Chloroform/methanol-soluble proteins of whole-grain common wheat cultivar Fram (Triticum aestivum)

Whole-grain flour of the spring bread wheat cultivar Fram, grown in a Norwegian field trial, was defatted and extracted with chloroform/methanol. This extraction favours small, amphipathic seed proteins, the so-called CM proteins, which include the alpha-amylase/trypsin inhibitors (ATIs). ATIs are suspected triggers of innate immune responses in non-celiac wheat sensitivity. The extract was digested with trypsin and measured by label-free LC-MS/MS.

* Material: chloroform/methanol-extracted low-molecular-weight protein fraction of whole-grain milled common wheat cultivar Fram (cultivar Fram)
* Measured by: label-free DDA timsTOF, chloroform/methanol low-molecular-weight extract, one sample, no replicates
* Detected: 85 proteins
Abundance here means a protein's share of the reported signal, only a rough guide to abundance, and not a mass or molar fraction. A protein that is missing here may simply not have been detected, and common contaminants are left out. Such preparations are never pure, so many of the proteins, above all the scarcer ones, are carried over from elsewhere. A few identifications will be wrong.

symbol,accession,name,share (ppm)
ATI,A0A1S6KXP9,Alpha amylase/trypsin inhibitor,190000
wtai-CM1,P16850,Alpha-amylase/trypsin inhibitor CM1,110000
A0A7D5MB62,A0A7D5MB62,Monomeric alpha-amylase inhibitor,100000
CFC21_063274,A0A3B6JQP1,CM 17 protein,59000
CFC21_106665,A0A3B6T7X8,Bifunctional inhibitor/plant lipid transfer protein/seed storage helical domain-containing protein,52000
P16159,P16159,Alpha-amylase/trypsin inhibitor CM16,40000
EMH2,Q08000,Em protein H2,35000
Gsp-1D,Q84QI5,Grain softness protein,29000
WDAI,A0A7H1K1T4,Dimeric alpha-amylase inhibitor,29000
CMx,A0A9R0S4Z5,Trypsin/alpha-amylase inhibitor,28000
AVNLA,Q2A784,Avenin-like a1,25000
TRITD_5Bv1G092570,P24296,Non-specific lipid-transfer protein,23000
Q6UJY8,Q6UJY8,Globulin,22000
CFC21_095310,A0A3B6RB62,Bifunctional inhibitor/plant lipid transfer protein/seed storage helical domain-containing protein,17000
AL,P0CZ05,Avenin-like b2,17000
Q4U1A1,Q4U1A1,0.19 dimeric alpha-amylase inhibitor,14000
ltp7.1,P82900,Non-specific lipid-transfer protein 2G,14000
CFC21_010310,A0A3B5ZQP7,Bifunctional inhibitor/plant lipid transfer protein/seed storage helical domain-containing protein,13000
TRITD_4Bv1G150270,A0A9R0T8L4,Bifunctional inhibitor/plant lipid transfer protein/seed storage helical domain-containing protein,12000
CFC21_,P83207,Chymotrypsin inhibitor WCI,12000
CFC21_013433,A0A3B5ZZP8,Uncharacterized protein,11000
CFC21_069590,A0A3B6LFC8,Thaumatin-like protein,10000
CFC21_068032,A0A8R7RD44,Bifunctional inhibitor/plant lipid transfer protein/seed storage helical domain-containing protein,9600
A0A3B6JR20,A0A3B6JR20,Alpha-amylase tetrameric inhibitor subunit CM3,7600
PR4B,O64393,Wheatwin-2,7600
EM,P04568,Em protein,6300
CFC21_106668,P0CZ09,Avenin-like a5,5800
CFC21_109876,A0A3B6TU18,SMP domain-containing protein,5700
LOC123116966,A0A3B6LT59,SMP domain-containing protein,4700
CFC21_008651,A0A3B5Z3G6,Uncharacterized protein,3700
CFC21_020496,A0A1D5UB33,Bifunctional inhibitor/plant lipid transfer protein/seed storage helical domain-containing protein,3500
CFC21_024119,A0A3B6R8P8,Peroxidase,3300
trig7,Q07810,rRNA N-glycosylase,3100
THI1.3,P01543,Purothionin A-1,3000
TRIUR3_15929,M7ZQM3,Globulin-1 S allele,2600
TRITD_4Bv1G206310,A0A9R0TFZ7,Beta-amylase,2600
LTP3,Q84N29,Probable non-specific lipid-transfer protein 3,2600
TRITD_7Av1G008200,A0A9R0Z0R1,Bifunctional inhibitor/plant lipid transfer protein/seed storage helical domain-containing protein,2400
TRITD_4Bv1G004760,A0A9R0W8G9,Cupin type-1 domain-containing protein,2400
ltp7.1c,P82901,Non-specific lipid-transfer protein 2P,2200
TRITD_6Bv,A0A9R0YMF8,Cytosolic glyceraldehyde-3-phosphate dehydrogenase GAPDH,2100
CFC21_051222,A0A3B6HNN3,Cupin type-1 domain-containing protein,1800
TRIUR3_18140,M8A8P8,Heat shock cognate 70 kDa protein 4,1600
TRITD_4Bv1G120890,A0A9R0T5F1,VOC domain-containing protein,1600
TRITD_1Bv1G169680,A0A9R0R1P6,Non-specific lipid-transfer protein,1500
CFC21_061153,Q9S876,Non-specific lipid-transfer protein,1400
TRITD_4Bv1G105840,A0A9R0WD63,Cupin type-1 domain-containing protein,1400
CFC21_041586,A0A9R1QL14,Uncharacterized protein,1300
ltp7.1b,A0A9R1ATY2,Type 2 non specific lipid transfer protein,1200
TRITD_1Av1G218340,A0A9R0V3I2,Uncharacterized protein,1200
Gligamma,H9BFB6,Gamma gliadin,1200
CFC21_063914,Q8S4P7,Thaumatin-like protein,1200
CFC21_018109,P16347,Endogenous alpha-amylase/subtilisin inhibitor,1200
TRIUR3_11297,M7ZMS4,Endoglucanase,1100
TRITD_2Bv1G043230,A0A9R1PGE8,Superoxide dismutase,980
PINB,Q10464,Puroindoline-B,910
CFC21_069377,A0A3B6KSH4,Beta-amylase,900
CFC21_099962,A0A3B6TZ71,Bifunctional inhibitor/plant lipid transfer protein/seed storage helical domain-containing protein,850
PDI,P52589,Protein disulfide-isomerase,850
ALP,P0CZ08,Avenin-like a3,830
CFC21_066139,A0A9R0XAV6,Oil body-associated protein 1A,820
CFC21_051088,A0A3B6HRX1,SMP domain-containing protein,740
TRITD_5Av1G203760,A0A9R0TYP4,beta-glucosidase,660
TRITD_2Av1G043630,A0A9R1R436,Peroxiredoxin,630
CFC21_073917,A0A3B6LUV8,Cupin type-1 domain-containing protein,590
A0A8R7PCC7,A0A8R7PCC7,Bowman-Birk serine protease inhibitors family domain-containing protein,580
TRIUR3_09776,M7ZVX7,Non-specific lipid-transfer protein 2G,540
TRITD_1Bv1G135980,A0A9R0V7A3,Uncharacterized protein,510
CFC21_084020,A0A3B6NTB1,Bifunctional inhibitor/plant lipid transfer protein/seed storage helical domain-containing protein,500
TRITD_2Av1G248570,A0A9R1P325,Uncharacterized protein,470
xiI,Q8H0K8,Xylanase inhibitor,470
ltp142,Q5NE31,Non-specific lipid-transfer protein,470
lmw-gs,A0A0S2GJR8,Low-molecular-weight glutenin subunit group 3 type II,450
A0A8R7P0U6,A0A8R7P0U6,Uncharacterized protein,330
TRITD_5Av1G227930,A0A9R0U478,Phytocyanin domain-containing protein,320
TRITD_5Av1G185030,A0A9R0U041,Knottin scorpion toxin-like domain-containing protein,310
TRITD_6Bv1G204270,A0A9R1BEU0,Uncharacterized protein,270
CFC21_060131,A0A3B6JCJ8,Cupin type-1 domain-containing protein,260
LOC123093119,A0A3B6ISM7,Cupin type-1 domain-containing protein,240
TRITD_3Av1G169840,A0A9R0VLB5,Uncharacterized protein,210
TRITD_5Bv1G214030,A0A9R0XJR3,Cupin type-1 domain-containing protein,160
CFC21_050980,A0A8R7Q7V3,Embryonic protein DC-8,150
CFC21_018857,A0A3B6B5W8,Uncharacterized protein,140
CFC21_049895,A7UME2,Xylanase inhibitor 725ACCN,140
TRITD_7Av1G173010,A0A9R1BPR8,Uncharacterized protein,140

Alpha-amylase/trypsin inhibitors lead the list, including CM1, CM16, CM17, monomeric and dimeric forms, followed by other small cysteine-rich seed proteins such as lipid-transfer proteins, grain softness protein and avenin-like proteins. This is a selective extract of small soluble seed proteins, not the whole grain proteome, so gluten proteins are underrepresented. Closely related ATI paralogs share peptides and can be merged into one entry.